== Homo sapiens PTBP2 (Polypyrimidine tract-binding protein 2) [Q9UKA9] (entries 1 to 254 of 508) ==

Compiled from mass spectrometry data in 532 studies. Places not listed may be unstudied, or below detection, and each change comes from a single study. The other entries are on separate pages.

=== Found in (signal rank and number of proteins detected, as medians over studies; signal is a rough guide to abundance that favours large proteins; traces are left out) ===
• LP-1 cells [no. 190 of 8100 (1 study)]
• KM12 cells [no. 260 of 6700 (1 study)]
• skin tumor [no. 260 of 6500 (1 study)]
• OPM-2 cells [no. 300 of 8100 (1 study)]
• cortical plate [no. 170 of 2600 (1 study)]
• medulloblastoma tumor [no. 310 of 8300 (1 study)]
• neural retina [no. 110 of 810 (1 study)]
• D283 Med cells [no. 410 of 9600 (1 study)]
• LGG275 astrocytoma cells [no. 340 of 5300 (1 study)]
• VL-17A cells [no. 370 of 6100 (1 study)]
• SW620 cells [no. 410 of 6800 (3 studies, 370 to 3400)]
• IGROV1 cells [no. 370 of 5200 (1 study)]
• KM12SM cells [no. 440 of 6700 (1 study)]
• A2780 cells [no. 490 of 7300 (3 studies, 96 to 4000)]
• medulloblastoma [no. 520 of 7700 (2 studies, 300 to 740)]
• ventricular zone [no. 310 of 2600 (1 study)]
• KM12C cells [no. 510 of 6800 (1 study)]
• NCI-H1975 cells [no. 570 of 7900 (1 study)]
• SK-MEL-147 cells [no. 590 of 8000 (1 study)]
• iPS cells [no. 380 of 3400 (5 studies, 230 to 1000)]
• BLM cells [no. 600 of 7700 (1 study)]
• neurons [no. 550 of 5800 (1 study)]
• bone marrow plasma cells [no. 450 of 3900 (1 study)]
• cortical organoids [no. 530 of 4800 (5 studies, 260 to 1000)]
• dentate gyrus [no. 550 of 4900 (1 study)]
• neural stem cell spheroids [no. 410 of 2600 (1 study)]
• testis [no. 490 of 3900 (2 studies, 260 to 720)]
• ES-2 cells [no. 550 of 4800 (1 study)]
• neural progenitor cells [no. 650 of 6500 (4 studies, 560 to 1200)]
• SaOS-2 cells [no. 670 of 7000 (1 study)]
• double-positive cells [no. 620 of 5800 (1 study)]
• A375R cells [no. 640 of 5600 (1 study)]
• frontal lobe [no. 460 of 3000 (1 study)]
• iPSC-derived neural stem cells (Homo sapiens with Zika virus) [no. 330 of 1500 (1 study)]
• MUTZ-3 cells [no. 550 of 4200 (1 study)]
• cardiac fibroblasts [no. 560 of 3900 (1 study)]
• cortical neurons [no. 410 of 2200 (1 study)]
• iPSC-derived neural stem cells (Homo sapiens with Dengue virus) [no. 350 of 1500 (1 study)]
• HEL cells [no. 680 of 5500 (1 study)]
• iPSC-derived neuronal cells [no. 820 of 7600 (1 study)]
• iPSC-derived neural stem cells [no. 370 of 1500 (1 study)]
• pluripotent stem cell-derived neurons [no. 610 of 4100 (1 study)]
• iPSC-derived neural cells [no. 880 of 8300 (1 study)]
• iPSC-derived dopaminergic neurons [no. 900 of 8800 (1 study)]
• iPSC-derived cortical neurons [no. 720 of 5500 (2 studies, 680 to 760)]
• brain organoids (Homo sapiens with Oropouche virus) [no. 710 of 5200 (1 study)]
• JHOC-5 cells [no. 710 of 5100 (1 study)]
• LPS141 cells [no. 810 of 6600 (1 study)]
• embryonic stem cells [no. 870 of 7100 (6 studies, 460 to 2100)]
• SK-MEL-2 cells [no. 850 of 6600 (1 study)]
• striatum [no. 310 of 840 (1 study)]
• intestinal organoid monolayers (Homo sapiens with microbial community) [no. 840 of 6300 (1 study)]
• KURAMOCHI cells [no. 770 of 5100 (1 study)]
• neural stem cells [no. 990 of 8400 (2 studies, 790 to 1200)]
• OVSAHO cells [no. 770 of 5000 (1 study)]
• kidney endothelial cells [no. 1000 of 8500 (1 study)]
• lateral ganglionic eminence [no. 310 of 770 (1 study)]
• vertebra [no. 850 of 5700 (1 study)]
• vertebra bone marrow [no. 840 of 5400 (1 study)]
• induced neurons [no. 870 of 5900 (5 studies, 720 to 2300)]
• induced pluripotent stem cells [no. 960 of 7000 (20 studies, middle half 500 to 1200)]
• NCI-H2030 cells [no. 920 of 6200 (1 study)]
• cerebral organoids [no. 860 of 5400 (9 studies, middle half 530 to 1100)]
• iPSC-derived astrocytes [no. 1000 of 6800 (2 studies, 580 to 1400)]
• NIH:OVCAR-3 cells [no. 870 of 4900 (1 study)]
• stem cell-derived cerebral organoids [no. 930 of 5600 (1 study)]
• liver endothelial cells [no. 1200 of 8400 (1 study)]
• pelvis bone marrow [no. 940 of 5500 (1 study)]
• telencephalic organoids [no. 990 of 5900 (1 study)]
• mesangial cells [no. 1100 of 6800 (1 study)]
• blood neutrophils [no. 820 of 3800 (3 studies, 390 to 2300)]
• HUVEC [no. 1200 of 8500 (3 studies, 650 to 2100)]
• articular chondrocytes [no. 1100 of 7200 (1 study)]
• HEK293T cells (Homo sapiens with Severe acute respiratory syndrome coronavirus 2) [no. 980 of 5200 (1 study)]
• embryoid bodies [no. 1200 of 7200 (1 study)]
• skeletal muscle organoids [no. 420 of 920 (1 study)]
• iPSC-derived cardiac cells [no. 1200 of 6800 (1 study)]
• trophectoderm-like cells [no. 1300 of 8600 (1 study)]
• parietal cortex [no. 880 of 3700 (1 study)]
• aortic endothelial cells [no. 1400 of 8600 (1 study)]
• pancreatic cancer cells [no. 1200 of 7000 (2 studies, 840 to 1600)]
• ChiPS4 cells [no. 940 of 3900 (1 study)]
• medial ganglionic eminence [no. 420 of 760 (1 study)]
• germinal vesicle oocytes [no. 1200 of 6000 (1 study)]
• cerebellum [no. 930 of 3800 (3 studies, 530 to 1900)]
• MCF10A cells [no. 1300 of 7400 (3 studies, 830 to 3800)]
• iPSC-derived neurons [no. 1300 of 6800 (6 studies, 720 to 3000)]
• dorsal subventricular zone [no. 430 of 770 (1 study)]
• retina [no. 1000 of 4100 (2 studies, 950 to 1000)]
• LM3 cells [no. 1100 of 5300 (1 study)]
• EBC-1 cells [no. 1300 of 7100 (1 study)]
• LUHMES cells [no. 1100 of 4700 (2 studies, 850 to 1300)]
• cardiac organoids [no. 1200 of 5200 (2 studies, 970 to 1400)]
• SW480 cells [no. 1500 of 8200 (4 studies, 450 to 4900)]
• brain endothelial cells [no. 1500 of 8500 (1 study)]
• hippocampal graft (Homo sapiens with Mus musculus) [no. 1400 of 7600 (1 study)]
• cerebellar white matter [no. 500 of 890 (1 study)]
• subplate [no. 480 of 830 (1 study)]
• EA.hy926 cells [no. 1500 of 7900 (2 studies, 430 to 2600)]
• neuroepithelial stem cells [no. 960 of 3200 (1 study)]
• cardiac endothelial cells [no. 1500 of 8400 (1 study)]
• CaOV3 cells [no. 1200 of 5000 (1 study)]
• midbrain organoids [no. 1100 of 4400 (2 studies, 220 to 2000)]
• lung endothelial cells [no. 1600 of 8500 (1 study)]
• A431 cells [no. 1600 of 8000 (2 studies, 530 to 2600)]
• HK-2 cells [no. 1200 of 4600 (2 studies, 1000 to 1400)]
• HT-29 cells [no. 1700 of 9400 (2 studies, 1300 to 2200)]
• glioblastoma [no. 1600 of 8300 (2 studies, 760 to 2500)]
• iPSC-derived midbrain dopaminergic neurons [no. 1500 of 6800 (2 studies, 1400 to 1500)]
• brain microvascular endothelial cells [no. 1200 of 4500 (4 studies, 840 to 2600)]
• BT12 cells [no. 880 of 2400 (1 study)]
• iPSC-derived cardiomyocyte differentiation culture [no. 1200 of 4400 (1 study)]
• MO3.13 cells [no. 800 of 1800 (4 studies, 620 to 1700)]
• Ewing sarcoma cells [no. 1600 of 7300 (1 study)]
• cerebellar cortex [no. 650 of 1100 (2 studies, 440 to 860)]
• frontal cortex [no. 1400 of 5100 (2 studies, 1300 to 1500)]
• iPSC-derived midbrain progenitor cells [no. 1600 of 6700 (1 study)]
• skull bone marrow [no. 1300 of 4300 (1 study)]
• prostate cancer cells [no. 1900 of 9600 (1 study)]
• LX-2 cells [no. 1700 of 7300 (2 studies, 880 to 2500)]
• ReN-derived astrocytes [no. 960 of 2300 (1 study)]
• HAP1 cells [no. 1700 of 7000 (12 studies, middle half 780 to 2100)]
• HepG2 cells [no. 1700 of 7000 (8 studies, middle half 780 to 3100)]
• pluripotent stem cells [no. 1500 of 5600 (1 study)]
• carotid atherosclerotic plaque [no. 1400 of 4400 (1 study)]
• PC-3 and PC-3M cells [no. 1000 of 2600 (1 study)]
• Huh7 cells (Homo sapiens with SARS coronavirus) [no. 1600 of 6500 (1 study)]
• hCMEC/D3 cells [no. 1500 of 5500 (2 studies, 1100 to 2000)]
• iPSC-derived cardiomyocytes [no. 1400 of 4600 (8 studies, middle half 1200 to 1600)]
• choroid plexus organoids [no. 1700 of 6300 (1 study)]
• skull [no. 1500 of 5100 (1 study)]
• iPSC-derived podocytes [no. 1200 of 3400 (1 study)]
• BE(2)-C cells [no. 1900 of 7400 (1 study)]
• LNCaP-abl cells [no. 930 of 1900 (1 study)]
• fibroblasts [no. 1500 of 4600 (3 studies, 700 to 1500)]
• Huh7 cells (Homo sapiens with MERS coronavirus) [no. 1800 of 6900 (1 study)]
• IMR-32 cells [no. 1200 of 3200 (1 study)]
• T-REx-293 cells [no. 1900 of 7100 (2 studies, 880 to 2900)]
• HEK293 Flp-In cells [no. 2100 of 8400 (1 study)]
• H9 embryonic stem cells [no. 1500 of 4600 (1 study)]
• RD cells [no. 2000 of 7700 (2 studies, 1400 to 2600)]
• astrocytes [no. 1300 of 3200 (2 studies, 940 to 1700)]
• brainstem organoids [no. 1300 of 3000 (1 study)]
• NT2-D1 cells [no. 1600 of 4800 (1 study)]
• teratoma [no. 1400 of 3400 (1 study)]
• HEK293 cells [no. 2000 of 7100 (29 studies, middle half 540 to 3700)]
• heart [no. 1300 of 2800 (1 study)]
• RH36 cells [no. 1600 of 4300 (1 study)]
• pelvis [no. 1800 of 5400 (1 study)]
• OVCAR-3 cells [no. 2300 of 8700 (2 studies, 1800 to 2700)]
• Flp-In 293 cells [no. 2100 of 7700 (1 study)]
• ovarian tumor [no. 2200 of 8100 (2 studies, 1800 to 2600)]
• olfactory bulb [no. 1300 of 2700 (1 study)]
• 2-cell embryo [no. 1900 of 6100 (1 study)]
• TIG-3 cells [no. 2100 of 6700 (1 study)]
• ovary [no. 1200 of 2300 (1 study)]
• KYSE-270 cells [no. 2300 of 8300 (1 study)]
• prefrontal cortex [no. 2400 of 8500 (1 study)]
• HMy2.C1R cells [no. 2300 of 7700 (1 study)]
• hESC-derived organoids [no. 2200 of 7200 (1 study)]
• temporal lobe [no. 1600 of 3800 (1 study)]
• brain [no. 2000 of 5700 (2 studies, 1900 to 2100)]
• U2OS cells [no. 2200 of 6600 (13 studies, middle half 2000 to 3100)]
• white matter [no. 2000 of 5200 (2 studies, 1900 to 2100)]
• PSN1 cells [no. 2600 of 8900 (1 study)]
• occipital cortex [no. 1700 of 3800 (1 study)]
• head and neck squamous cell carcinoma tumor [no. 2600 of 9200 (1 study)]
• HD-MB03 cells [no. 1800 of 4300 (2 studies, 1200 to 2400)]
• CHLA-266 cells [no. 1400 of 2700 (1 study)]
• Purkinje cells [no. 1600 of 3400 (1 study)]
• endometrium [no. 1800 of 4000 (1 study)]
• ERα-CALUX cells [no. 2000 of 4700 (1 study)]
• DU145 cells [no. 2200 of 6000 (1 study)]
• temporal cortex [no. 2000 of 4800 (2 studies, 1800 to 2200)]
• Calu-3 cells (Homo sapiens with Severe acute respiratory syndrome coronavirus 2) [no. 2500 of 7500 (2 studies, 340 to 4700)]
• hippocampus [no. 1900 of 4100 (2 studies, 1300 to 2400)]
• mammary xenograft tumor (Homo sapiens with Mus musculus) [no. 2700 of 8300 (1 study)]
• JeKo-1 cells [no. 2200 of 5500 (1 study)]
• A1847 cells [no. 2000 of 4400 (1 study)]
• MDA-MB-231 cells [no. 2200 of 5600 (9 studies, middle half 1500 to 2600)]
• GAMG cells [no. 2500 of 7000 (2 studies, 2200 to 2900)]
• HEK293T cells [no. 2400 of 6000 (32 studies, middle half 1600 to 3000)]
• medulla oblongata [no. 1700 of 2900 (1 study)]
• TT cells [no. 2800 of 8100 (1 study)]
• UM-UC-3 cells [no. 2000 of 4100 (2 studies, 1800 to 2100)]
• BT-474 cells [no. 2400 of 6100 (3 studies, 310 to 2800)]
• cerebral cortex [no. 2300 of 5500 (4 studies, 260 to 3100)]
• NCI-H660 cells [no. 3000 of 9500 (1 study)]
• premotor cortex [no. 1900 of 3700 (1 study)]
• HPAC cells [no. 2500 of 6100 (1 study)]
• MelJuSo cells [no. 2700 of 6700 (1 study)]
• OV231 cells [no. 2800 of 7200 (1 study)]
• QBI-293 cells [no. 2800 of 7000 (1 study)]
• Ramos cells [no. 2700 of 6600 (3 studies, 2100 to 3900)]
• middle temporal gyrus [no. 1900 of 3200 (1 study)]
• Huh7 cells (Homo sapiens with Severe acute respiratory syndrome coronavirus 2) [no. 2900 of 7600 (1 study)]
• melanoma cells [no. 2900 of 7400 (1 study)]
• EGI-1 cells [no. 2600 of 5800 (1 study)]
• 293T cells [no. 3000 of 7600 (1 study)]
• blastocyst [no. 2600 of 5800 (1 study)]
• 293T cells (Homo sapiens with Severe acute respiratory syndrome coronavirus 2) [no. 3100 of 7600 (1 study)]
• sensorimotor cortex [no. 2000 of 3200 (1 study)]
• aortic smooth muscle cells [no. 2600 of 5300 (1 study)]
• cardiac microtissue [no. 2100 of 3300 (1 study)]
• NCI-H1650 cells [no. 2100 of 3300 (1 study)]
• stem cell-derived cardiomyocyte aggregates [no. 2300 of 4000 (1 study)]
• mobilized peripheral blood CD34+ cells [no. 3300 of 8300 (1 study)]
• CD4+ T cells [no. 3300 of 7700 (2 studies, 3200 to 3300)]
• thoracic aorta [no. 3100 of 6800 (1 study)]
• DAOY cells [no. 2900 of 5900 (2 studies, 2800 to 2900)]
• dorsolateral prefrontal cortex [no. 2000 of 2800 (1 study)]
• blood outgrowth endothelial cells [no. 3400 of 8300 (1 study)]
• colorectal tumor [no. 3400 of 8000 (2 studies, 580 to 6200)]
• OCI-Ly1 cells [no. 3400 of 7900 (1 study)]
• iPSC-derived cardioids [no. 2600 of 4600 (1 study)]
• NCI-H23 cells [no. 2800 of 5400 (2 studies, 570 to 5100)]
• kidney organoids [no. 2300 of 3500 (1 study)]
• urinary bladder [no. 2600 of 4600 (1 study)]
• A375 cells [no. 3200 of 6900 (4 studies, 370 to 5200)]
• HSMM-C3 cells [no. 2500 of 4100 (1 study)]
• dermal fibroblasts [no. 3000 of 6100 (2 studies, 2100 to 4000)]
• SH-SY5Y cells [no. 3400 of 7500 (11 studies, middle half 610 to 4700)]
• KCNR cells [no. 3600 of 8700 (1 study)]
• Huh1 cells [no. 3000 of 5900 (2 studies, 2000 to 4000)]
• foreskin fibroblasts [no. 3700 of 9000 (1 study)]
• Caki-2 cells [no. 2300 of 3300 (1 study)]
• T cells [no. 2600 of 4400 (1 study)]
• leukemic stem/progenitor cells [no. 3500 of 7800 (1 study)]
• THP-1 cells [no. 3200 of 6400 (1 study)]
• VCaP cells [no. 3400 of 7100 (1 study)]
• 22Rv1 cells [no. 2900 of 5100 (3 studies, 2300 to 3400)]
• MOLT-4 cells [no. 2900 of 5000 (1 study)]
• myocardium [no. 3100 of 6000 (1 study)]
• MCF-7 cells [no. 3300 of 6700 (10 studies, middle half 1400 to 3800)]
• entorhinal cortex [no. 2800 of 4800 (1 study)]
• Huh7 cells [no. 3600 of 7600 (7 studies, 680 to 5900)]
• OVCAR-8 cells [no. 3300 of 6300 (2 studies, 2400 to 4100)]
• pancreatic islets [no. 3500 of 6900 (1 study)]
• adrenal gland [no. 3300 of 6300 (1 study)]
• SU.86.86 cells [no. 3700 of 7900 (1 study)]
• RKO cells [no. 3600 of 7000 (3 studies, 2200 to 4600)]
• pancreatic neuroendocrine neoplasm [no. 3500 of 7000 (1 study)]
• high-grade glioma [no. 2900 of 4600 (1 study)]
• A549 cells (Homo sapiens with Human adenovirus C serotype 5) [no. 3200 of 5600 (1 study)]
• stem cell-derived islets [no. 2900 of 4700 (1 study)]
• K562 cells [no. 3600 of 6900 (8 studies, middle half 1200 to 4000)]
• OV81.2 cells [no. 3700 of 7200 (1 study)]
• pancreatic stellate cells [no. 2800 of 4200 (1 study)]
• liver metastasis [no. 3600 of 7000 (1 study)]
• iPSC-derived retinal pigment epithelium [no. 3800 of 7600 (1 study)]
• 1321N1 cells [no. 4600 of 11000 (1 study)]
• SUM159PT cells [no. 3500 of 6400 (2 studies, 3200 to 3900)]
• HFFF-TERT fibroblasts (Homo sapiens with human cytomegalovirus) [no. 3800 of 7300 (1 study)]
• mesenchymal stem cells [no. 3700 of 6900 (2 studies, 2400 to 5000)]